Lztr1, Leucine-zipper-like transcriptional regulator 1, Mus musculus

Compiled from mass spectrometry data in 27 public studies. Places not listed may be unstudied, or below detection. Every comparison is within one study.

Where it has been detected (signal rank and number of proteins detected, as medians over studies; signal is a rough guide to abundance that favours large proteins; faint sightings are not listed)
- MEF cells — #600 of 5100 (1 study)
- T-cell blasts — #2800 of 4100 (1 study)
- embryonic fibroblasts — #4100 of 8300 (2 studies, 2300 to 5900)
- podocytes — #4100 of 7400 (1 study)
- round spermatids — #4000 of 7000 (1 study)
- hippocampus — #3900 of 6200 (4 studies, 2900 to 4900)
- B16-F10 cells — #4500 of 7400 (1 study)
- spermatogonia — #4600 of 7300 (1 study)
- primary neurons — #5200 of 9200 (1 study)
- glomeruli — #5400 of 9700 (1 study)
- striatum — #5300 of 8800 (1 study)
- embryo head — #5100 of 7400 (1 study)
- IMG microglial cells — #5400 of 8300 (1 study)
- brain — #5800 of 9400 (3 studies, 3900 to 6900)
- cerebral cortex — #5600 of 8600 (1 study)
- kidney — #5800 of 9000 (2 studies, 5000 to 6700)
- liver — #6600 of 11000 (1 study)

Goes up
- primary B cells from mouse lymph nodes; activated vs naive: quantified only in Activated control (n=3)
- B cells purified from lymph nodes of adult C57BL/6 mice; anti-IgM + anti-CD40 + IL-4 (40 h) vs naive: quantified only in IgM + CD40 + IL-4 (n=3)
- membrane fraction of bone marrow cells from INR leukemic mice co-cultured with bone marrow endothelial cells; Compound 27 Elovl1 inhibitor (7 days) vs vehicle: 1.6-fold (n=3)
- primary CD4+ T cells from mice transduced with an empty vector; CD3/CD28 activation for 24 h vs non-stimulated, empty vector: 1.9-fold (n=4)
- primary CD4+ T cells from mice transduced with an empty vector; CD3/CD28 activation for 48 h vs non-stimulated, empty vector: 1.9-fold (n=4)
- CD8+ T cells from wild-type mice; CD3/CD28 stimulation for 48 h vs not stimulated, Foxk1 knockout: 3.6-fold (n=4)
- mouse MH22a hepatoma cells; tirapazamine-resistant subline (kept in 5 µM tirapazamine) vs parental line: 1.5-fold (n=3)
- sorted male germ cells from mouse testis; zygotene vs leptotene spermatocytes: quantified only in Zygotene (n=3)
- sorted male germ cells from mouse testis; early diplotene vs late pachytene spermatocytes: 1.5-fold (n=3)
- subcutaneous white adipose tissue of male C57BL/6J mice; cold (5 °C) vs thermoneutral (30 °C), 3 weeks: 1.6-fold (n=5)

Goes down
- primary B cells from mouse lymph nodes, activated in culture; rapamycin vs no rapamycin, both with anti-IgM + anti-CD40 + IL-4: 3.8-fold (n=3)
- mouse embryonic fibroblasts with wild-type eIF2α (S/S); 200 nM halofuginone (5 h) vs untreated, in eIF2α S/S cells: 1.3-fold (n=2)